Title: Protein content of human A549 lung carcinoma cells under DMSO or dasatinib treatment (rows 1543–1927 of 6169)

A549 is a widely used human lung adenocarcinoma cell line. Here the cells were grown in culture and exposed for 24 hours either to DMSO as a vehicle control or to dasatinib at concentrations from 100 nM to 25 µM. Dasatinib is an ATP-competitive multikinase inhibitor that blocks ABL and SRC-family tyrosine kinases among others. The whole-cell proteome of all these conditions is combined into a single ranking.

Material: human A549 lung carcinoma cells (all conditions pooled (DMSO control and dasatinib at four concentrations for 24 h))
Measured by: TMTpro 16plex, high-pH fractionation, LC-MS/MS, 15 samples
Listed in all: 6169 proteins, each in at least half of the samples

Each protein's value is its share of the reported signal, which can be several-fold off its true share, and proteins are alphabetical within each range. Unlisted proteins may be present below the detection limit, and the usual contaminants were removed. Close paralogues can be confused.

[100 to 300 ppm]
ADRM1, Proteasomal ubiquitin receptor ADRM1
AKAP13, A-kinase anchor protein 13
AKR7A2, Aflatoxin B1 aldehyde reductase member 2
ALDH4A1, Delta-1-pyrroline-5-carboxylate dehydrogenase, mitochondrial
ANAPC7, Anaphase-promoting complex subunit 7
AP1B1, AP-1 complex subunit beta-1
AP2A2, AP-2 complex subunit alpha-2
AP3D1, AP-3 complex subunit delta-1
AP3M1, AP-3 complex subunit mu-1
ARIH1, E3 ubiquitin-protein ligase ARIH1
ARMT1, Damage-control phosphatase ARMT1
ASMTL, Probable bifunctional dTTP/UTP pyrophosphatase/methyltransferase protein
ATP5MF, ATP synthase F(0) complex subunit f, mitochondrial
ATP5PB, ATP synthase peripheral stalk subunit b, mitochondrial
BAIAP2L1, BAR/IMD domain-containing adapter protein 2-like 1
BASP1, Brain acid soluble protein 1
BCAT2, Branched-chain-amino-acid aminotransferase, mitochondrial
BCCIP, BRCA2 and CDKN1A-interacting protein
BLMH, Bleomycin hydrolase
BOD1L1, Biorientation of chromosomes in cell division protein 1-like 1
BROX, BRO1 domain-containing protein BROX
BSG, Basigin
C1QBP, Complement component 1 Q subcomponent-binding protein, mitochondrial
CCDC86, Coiled-coil domain-containing protein 86
CCS, Copper chaperone for superoxide dismutase
CHD1, Chromodomain-helicase-DNA-binding protein 1
CHP1, Calcineurin B homologous protein 1
CLASP1, CLIP-associating protein 1
CLPB, Mitochondrial disaggregase
CLPX, ATP-dependent clpX-like chaperone, mitochondrial
CMAS, N-acylneuraminate cytidylyltransferase
CMPK1, UMP-CMP kinase
CNPY2, Protein canopy homolog 2
COPE, Coatomer subunit epsilon
COQ8B, Atypical kinase COQ8B, mitochondrial
COX5B, Cytochrome c oxidase subunit 5B, mitochondrial
COX7A2, Cytochrome c oxidase subunit 7A2, mitochondrial
COX7B, Cytochrome c oxidase subunit 7B, mitochondrial
CPNE1, Copine-1
CPOX, Oxygen-dependent coproporphyrinogen-III oxidase, mitochondrial
CPSF7, Cleavage and polyadenylation specificity factor subunit 7
CPT1A, Carnitine O-palmitoyltransferase 1, liver isoform
CSTF2, Cleavage stimulation factor subunit 2
CTSZ, Cathepsin Z
CYB5R3, NADH-cytochrome b5 reductase 3
CZIB, CXXC motif containing zinc binding protein
DBN1, Drebrin
DDX3Y, ATP-dependent RNA helicase DDX3Y
DERA, Deoxyribose-phosphate aldolase
DHRS7, Dehydrogenase/reductase SDR family member 7
DLAT, Dihydrolipoyllysine-residue acetyltransferase component of pyruvate dehydrogenase complex, mitochondrial
DNAAF10, Dynein axonemal assembly factor 10
DNAJB11, DnaJ homolog subfamily B member 11
DNPH1, 5-hydroxymethyl-dUMP N-hydrolase
DNTTIP2, Deoxynucleotidyltransferase terminal-interacting protein 2
DPM1, Dolichol-phosphate mannosyltransferase subunit 1
DUSP23, Dual specificity protein phosphatase 23
DUSP3, Dual specificity protein phosphatase 3
EGLN1, Egl nine homolog 1
EMC1, ER membrane protein complex subunit 1
EMC2, ER membrane protein complex subunit 2
ENOPH1, Enolase-phosphatase E1
EPHA2, Ephrin type-A receptor 2
ETHE1, Persulfide dioxygenase ETHE1, mitochondrial
EWSR1, RNA-binding protein EWS
FAM114A1, Protein NOXP20
FERMT2, Fermitin family homolog 2
FIP1L1, Pre-mRNA 3'-end-processing factor FIP1
FKBP10, Peptidyl-prolyl cis-trans isomerase FKBP10
FMR1, Fragile X messenger ribonucleoprotein 1
FTL, Ferritin light chain
GMFB, Glia maturation factor beta
GNG5, Guanine nucleotide-binding protein G(I)/G(S)/G(O) subunit gamma-5
GOLGA3, Golgin subfamily A member 3
GPKOW, G-patch domain and KOW motifs-containing protein
GSTK1, Glutathione S-transferase kappa 1
GTF2F1, General transcription factor IIF subunit 1
H2BC5/H2BC15/H2BC9/…, Histone H2B type 1-D
HACD3, Very-long-chain (3R)-3-hydroxyacyl-CoA dehydratase 3
HDAC6, Protein deacetylase HDAC6
HERC4, Probable E3 ubiquitin-protein ligase HERC4
HSD17B12, Very-long-chain 3-oxoacyl-CoA reductase
JPT1, Jupiter microtubule associated homolog 1
KIFBP, KIF-binding protein
KRI1, Protein KRI1 homolog
LAMA5, Laminin subunit alpha-5
LMO7, LIM domain only protein 7
LPP, Lipoma-preferred partner
LRBA, Lipopolysaccharide-responsive and beige-like anchor protein
LUZP1, Leucine zipper protein 1
M6PR, Cation-dependent mannose-6-phosphate receptor
MAD1L1, Mitotic spindle assembly checkpoint protein MAD1
MAP2K4, Dual specificity mitogen-activated protein kinase kinase 4
MAP3K20, Mitogen-activated protein kinase kinase kinase 20
MARCKS, Myristoylated alanine-rich C-kinase substrate
MCTS1, Malignant T-cell-amplified sequence 1
MESD, LRP chaperone MESD
METAP1, Methionine aminopeptidase 1
MIA2, Melanoma inhibitory activity protein 2
MON2, Protein MON2 homolog
MRPL24, Large ribosomal subunit protein uL24m
MRPL40, Large ribosomal subunit protein mL40
MRPS18A, Large ribosomal subunit protein mL66
MRPS25, Small ribosomal subunit protein mS25
MRPS26, Small ribosomal subunit protein mS26
MRPS31, Small ribosomal subunit protein mS31
MRRF, Ribosome-recycling factor, mitochondrial
MTOR, Serine/threonine-protein kinase mTOR
NCAPG, Condensin complex subunit 3
NCLN, BOS complex subunit NCLN
NCOA5, Nuclear receptor coactivator 5
NDUFA2, NADH dehydrogenase [ubiquinone] 1 alpha subcomplex subunit 2
NDUFA9, NADH dehydrogenase [ubiquinone] 1 alpha subcomplex subunit 9, mitochondrial
NDUFB10, NADH dehydrogenase [ubiquinone] 1 beta subcomplex subunit 10
NDUFS6, NADH dehydrogenase [ubiquinone] iron-sulfur protein 6, mitochondrial
NDUFS8, NADH dehydrogenase [ubiquinone] iron-sulfur protein 8, mitochondrial
NFKB2, Nuclear factor NF-kappa-B p100 subunit
NOL11, Nucleolar protein 11
NOP10, H/ACA ribonucleoprotein complex subunit 3
NPTN, Neuroplastin
NSUN5, 28S rRNA (cytosine-C(5))-methyltransferase
NT5C3A, Cytosolic 5'-nucleotidase 3A
NT5DC1, 5'-nucleotidase domain-containing protein 1
NUP153, Nuclear pore complex protein Nup153
NUP210, Nuclear pore membrane glycoprotein 210
NUP50, Nuclear pore complex protein Nup50
NUP85, Nuclear pore complex protein Nup85
OCIAD1, OCIA domain-containing protein 1
OPA1, Dynamin-like GTPase OPA1, mitochondrial
P4HA1, Prolyl 4-hydroxylase subunit alpha-1
P4HA2, Prolyl 4-hydroxylase subunit alpha-2
PAF1, RNA polymerase II-associated factor 1 homolog
PARVA, Alpha-parvin
PBDC1, Protein PBDC1
PBXIP1, Pre-B-cell leukemia transcription factor-interacting protein 1
PCM1, Pericentriolar material 1 protein
PDCD6, Programmed cell death protein 6
PDS5A, Sister chromatid cohesion protein PDS5 homolog A
PFDN1, Prefoldin subunit 1
PGM2L1, Glucose 1,6-bisphosphate synthase
PGP, Glycerol-3-phosphate phosphatase
PIP4K2C, Phosphatidylinositol 5-phosphate 4-kinase type-2 gamma
PLA2G4A, Cytosolic phospholipase A2
PMPCA, Mitochondrial-processing peptidase subunit alpha
POLDIP2, Polymerase delta-interacting protein 2
POLR2C, DNA-directed RNA polymerase II subunit RPB3
PPIE, Peptidyl-prolyl cis-trans isomerase E
PSIP1, PC4 and SFRS1-interacting protein
PSMF1, Proteasome inhibitor PI31 subunit
PTGES2, Prostaglandin E synthase 2
PTGR2, Prostaglandin reductase 2
PTMS, Parathymosin
PTRH2, Peptidyl-tRNA hydrolase 2, mitochondrial
PUM1, Pumilio homolog 1
PXN, Paxillin
RAB5C, Ras-related protein Rab-5C
RBM10, RNA-binding protein 10
RBM19, Probable RNA-binding protein 19
RCL1, RNA 3'-terminal phosphate cyclase-like protein
RHEB, GTP-binding protein Rheb
RPL38, Large ribosomal subunit protein eL38
RUFY1, RUN and FYVE domain-containing protein 1
S100A6, Protein S100-A6
SAMM50, Sorting and assembly machinery component 50 homolog
SCP2, Sterol carrier protein 2
SDCBP, Syntenin-1
SEH1L, Nucleoporin SEH1
SEPTIN11, Septin-11
SHMT1, Serine hydroxymethyltransferase, cytosolic
SIPA1L3, Signal-induced proliferation-associated 1-like protein 3
SLC12A2, Solute carrier family 12 member 2
SLC25A1, Tricarboxylate transport protein, mitochondrial
SLC7A5, Large neutral amino acids transporter small subunit 1
SMARCA2, SWI/SNF-related matrix-associated actin-dependent regulator of chromatin subfamily A member 2
SMARCD2, SWI/SNF-related matrix-associated actin-dependent regulator of chromatin subfamily D member 2
SMCHD1, Structural maintenance of chromosomes flexible hinge domain-containing protein 1
SNRNP40, U5 small nuclear ribonucleoprotein 40 kDa protein
SNX5, Sorting nexin-5
SPAG7, Sperm-associated antigen 7
SPATS2L, SPATS2-like protein
SPCS2, Signal peptidase complex subunit 2
SPCS3, Signal peptidase complex subunit 3
SRSF2, Serine/arginine-rich splicing factor 2
STK24, Serine/threonine-protein kinase 24
STOML2, Stomatin-like protein 2, mitochondrial
STRBP, Spermatid perinuclear RNA-binding protein
STT3A, Dolichyl-diphosphooligosaccharide--protein glycosyltransferase subunit STT3A
STX7, Syntaxin-7
STXBP3, Syntaxin-binding protein 3
SUCLA2, Succinate--CoA ligase [ADP-forming] subunit beta, mitochondrial
TBL3, Transducin beta-like protein 3
TECR, Very-long-chain enoyl-CoA reductase
TFB2M, Dimethyladenosine transferase 2, mitochondrial
TM9SF2, Transmembrane 9 superfamily member 2
TM9SF3, Transmembrane 9 superfamily member 3
TMED4, Transmembrane emp24 domain-containing protein 4
TMED7, Transmembrane emp24 domain-containing protein 7
TMEM109, Voltage-gated monoatomic cation channel TMEM109
TMEM165, Putative divalent cation/proton antiporter TMEM165
TNFAIP2, Tumor necrosis factor alpha-induced protein 2
TPD52, Tumor protein D52
TRIP13, Pachytene checkpoint protein 2 homolog
TRMT10C, tRNA methyltransferase 10 homolog C
TRMT112, Multifunctional methyltransferase subunit TRM112-like protein
TSEN34, tRNA-splicing endonuclease subunit Sen34
TSFM, Elongation factor Ts, mitochondrial
TWF2, Twinfilin-2
TXLNA, Alpha-taxilin
UBA3, NEDD8-activating enzyme E1 catalytic subunit
UBE2L5/UBE2L3, Ubiquitin-conjugating enzyme E2 L5
UBXN1, UBX domain-containing protein 1
UFL1, E3 UFM1-protein ligase 1
USP15, Ubiquitin carboxyl-terminal hydrolase 15
UTP6, U3 small nucleolar RNA-associated protein 6 homolog
VAMP2, Vesicle-associated membrane protein 2
WASHC5, WASH complex subunit 5
XPOT, Exportin-T
XRCC1, DNA repair protein XRCC1
YARS2, Tyrosine--tRNA ligase, mitochondrial
YTHDF3, YTH domain-containing family protein 3
ZC3H18, Zinc finger CCCH domain-containing protein 18
ZRANB2, Zinc finger Ran-binding domain-containing protein 2

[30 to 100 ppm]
AASDHPPT, L-aminoadipate-semialdehyde dehydrogenase-phosphopantetheinyl transferase
ACOT9, Acyl-coenzyme A thioesterase 9, mitochondrial
ACOX1, Peroxisomal acyl-coenzyme A oxidase 1
ADD1, Alpha-adducin
AHCTF1, Protein ELYS
AIP, AH receptor-interacting protein
ANKHD1, Ankyrin repeat and KH domain-containing protein 1
ANO6, Anoctamin-6
AP2S1, AP-2 complex subunit sigma
APP, Amyloid-beta precursor protein
ARHGEF2, Rho guanine nucleotide exchange factor 2
ARL3, ADP-ribosylation factor-like protein 3
ARPIN, Arpin
ASAH1, Acid ceramidase
ATP6V1C1, V-type proton ATPase subunit C 1
BPTF, Nucleosome-remodeling factor subunit BPTF
CARHSP1, Calcium-regulated heat-stable protein 1
CCDC25, Coiled-coil domain-containing protein 25
CCDC43, Coiled-coil domain-containing protein 43
CD151, CD151 antigen
CERS2, Ceramide synthase 2
CERT1, Ceramide transfer protein
CHMP1A, Charged multivesicular body protein 1a
CHMP1B, Charged multivesicular body protein 1b
CIRBP, Cold-inducible RNA-binding protein
CISD2, CDGSH iron-sulfur domain-containing protein 2
COA3, Cytochrome c oxidase assembly factor 3 homolog, mitochondrial
COLGALT1, Procollagen galactosyltransferase 1
COX5A, Cytochrome c oxidase subunit 5A, mitochondrial
CSNK1A1, Casein kinase I isoform alpha
DCPS, m7GpppX diphosphatase
DCTN4, Dynactin subunit 4
DDB2, DNA damage-binding protein 2
DHX37, Probable ATP-dependent RNA helicase DHX37
DHX38, Pre-mRNA-splicing factor ATP-dependent RNA helicase PRP16
DIDO1, Death-inducer obliterator 1
DIS3, Exosome complex exonuclease RRP44
DNAJC9, DnaJ homolog subfamily C member 9
EHD4, EH domain-containing protein 4
EIF2B4, Translation initiation factor eIF2B subunit delta
ELP2, Elongator complex protein 2
EMG1, Ribosomal RNA small subunit methyltransferase NEP1
ERGIC1, Endoplasmic reticulum-Golgi intermediate compartment protein 1
EXOC7, Exocyst complex component 7
EXOSC1, Exosome complex component CSL4
EXOSC6, Exosome complex component MTR3
FBXO22, F-box only protein 22
FKBP5, Peptidyl-prolyl cis-trans isomerase FKBP5
FKBP8, Peptidyl-prolyl cis-trans isomerase FKBP8
FOXK1, Forkhead box protein K1
GBF1, Golgi-specific brefeldin A-resistance guanine nucleotide exchange factor 1
GNG12, Guanine nucleotide-binding protein G(I)/G(S)/G(O) subunit gamma-12
GNS, N-acetylglucosamine-6-sulfatase
GOLGA2, Golgin subfamily A member 2
GRIPAP1, GRIP1-associated protein 1
GSK3A, Glycogen synthase kinase-3 alpha
GTF3C3, General transcription factor 3C polypeptide 3
GTF3C4, General transcription factor 3C polypeptide 4
GYG1, Glycogenin-1
H1-3, Histone H1.3
HCCS, Holocytochrome c-type synthase
HMCN1, Hemicentin-1
HMGA1, High mobility group protein HMG-I/HMG-Y
HMGN2, Non-histone chromosomal protein HMG-17
HSPA14, Heat shock 70 kDa protein 14
KIF3B, Kinesin-like protein KIF3B
KRR1, KRR1 small subunit processome component homolog
LARP4, La-related protein 4
LIG3, DNA ligase 3
LYAR, Cell growth-regulating nucleolar protein
MAP1LC3B/MAP1LC3B2/MAP1LC3A, Microtubule-associated protein 1 light chain 3 beta
MAT2B, Methionine adenosyltransferase 2 subunit beta
MEMO1, Protein MEMO1
MIA3, Transport and Golgi organization protein 1 homolog
MRPL13, Large ribosomal subunit protein uL13m
MRPL3, Large ribosomal subunit protein uL3m
MRPS2, Small ribosomal subunit protein uS2m
MRPS23, Small ribosomal subunit protein mS23
MTHFD1L, Monofunctional C1-tetrahydrofolate synthase, mitochondrial
MVK, Mevalonate kinase
MYO1E, Unconventional myosin-Ie
NCEH1, Neutral cholesterol ester hydrolase 1
NOB1, RNA-binding protein NOB1
NR3C1, Glucocorticoid receptor
NUCB1, Nucleobindin-1
NUCKS1, Nuclear ubiquitous casein and cyclin-dependent kinase substrate 1
NUFIP2, FMR1-interacting protein NUFIP2
NUMB, Protein numb homolog
NXF1, Nuclear RNA export factor 1
OCIAD2, OCIA domain-containing protein 2
OSBPL8, Oxysterol-binding protein-related protein 8
PABPN1, Polyadenylate-binding protein 2
PAPSS1, Bifunctional 3'-phosphoadenosine 5'-phosphosulfate synthase 1
PAPSS2, Bifunctional 3'-phosphoadenosine 5'-phosphosulfate synthase 2
PARP4, Protein mono-ADP-ribosyltransferase PARP4
PDCD4, Programmed cell death protein 4
PDE12, 2',5'-phosphodiesterase 12
PELP1, Proline-, glutamic acid- and leucine-rich protein 1
PFDN5, Prefoldin subunit 5
PHKA1, Phosphorylase b kinase regulatory subunit alpha, skeletal muscle isoform
PLOD3, Multifunctional procollagen lysine hydroxylase and glycosyltransferase LH3
PLRG1, Pleiotropic regulator 1
PNPO, Pyridoxine-5'-phosphate oxidase
POLR1A, DNA-directed RNA polymerase I subunit RPA1
POLR2L, DNA-directed RNA polymerases I, II, and III subunit RPABC5
PPP1R7, Protein phosphatase 1 regulatory subunit 7
PPP1R9B, Neurabin-2
PPP4R2, Serine/threonine-protein phosphatase 4 regulatory subunit 2
PQBP1, Polyglutamine-binding protein 1
PRKAA1, 5'-AMP-activated protein kinase catalytic subunit alpha-1
PRKRA, Interferon-inducible double-stranded RNA-dependent protein kinase activator A
PRPS2, Ribose-phosphate pyrophosphokinase 2
PSPC1, Paraspeckle component 1
PUM3, Pumilio homolog 3
PYCR1, Pyrroline-5-carboxylate reductase 1, mitochondrial
QSOX2, Sulfhydryl oxidase 2
RAB13, Ras-related protein Rab-13
RAB21, Ras-related protein Rab-21
RAB3GAP1, Rab3 GTPase-activating protein catalytic subunit
RBM17, Splicing factor 45
RHPN2, Rhophilin-2
RIOX1, Ribosomal oxygenase 1
RNASEH2A, Ribonuclease H2 subunit A
RPF1, Ribosome production factor 1
RRP1B, Ribosomal RNA processing protein 1 homolog B
RSU1, Ras suppressor protein 1
SCYL1, N-terminal kinase-like protein
SEL1L, Protein sel-1 homolog 1
SEPHS1, Selenide, water dikinase 1
SFXN3, Sideroflexin-3
SGTA, Small glutamine-rich tetratricopeptide repeat-containing protein alpha
SLC16A3, Monocarboxylate transporter 4
SLC25A4, ADP/ATP translocase 1
SMARCE1, SWI/SNF-related matrix-associated actin-dependent regulator of chromatin subfamily E member 1
SNAP29, Synaptosomal-associated protein 29
SNRPA, U1 small nuclear ribonucleoprotein A
STIM1, Stromal interaction molecule 1
STRN, Striatin
SUMF2, Inactive C-alpha-formylglycine-generating enzyme 2
SURF6, Surfeit locus protein 6
SYNE1, Nesprin-1
TBK1, Serine/threonine-protein kinase TBK1
TFG, Protein TFG
TIMM13, Mitochondrial import inner membrane translocase subunit Tim13
TM9SF4, Transmembrane 9 superfamily member 4
TMEM214, Transmembrane protein 214
TMEM33, Transmembrane protein 33
TMX3, Protein disulfide-isomerase TMX3
TPP2, Tripeptidyl-peptidase 2
TRIM47, E3 ubiquitin-protein ligase TRIM47
TRIP10, Cdc42-interacting protein 4
TRIR, Telomerase RNA component interacting RNase
TRMT6, tRNA (adenine(58)-N(1))-methyltransferase non-catalytic subunit TRM6
TSG101, Tumor susceptibility gene 101 protein
TSPAN3, Tetraspanin-3
UBA5, Ubiquitin-like modifier-activating enzyme 5
UBLCP1, Ubiquitin-like domain-containing CTD phosphatase 1
UBXN4, UBX domain-containing protein 4
UTP11, Probable U3 small nucleolar RNA-associated protein 11
VPS4A, Vacuolar protein sorting-associated protein 4A
WDR18, WD repeat-containing protein 18
WDR46, WD repeat-containing protein 46
YTHDC2, 3'-5' RNA helicase YTHDC2